## MAP3K7 (Mitogen-activated protein kinase kinase kinase 7) in Gallus gallus

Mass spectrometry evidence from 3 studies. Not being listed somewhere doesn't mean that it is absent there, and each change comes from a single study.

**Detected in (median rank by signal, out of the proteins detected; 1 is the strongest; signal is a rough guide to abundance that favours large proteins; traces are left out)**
• bursa of Fabricius (Gallus gallus with Reticuloendotheliosis virus); #1700 of 5600 (1 study)
• DT40 cells; #3000 of 6100 (1 study)
• brain; #3900 of 6300 (1 study)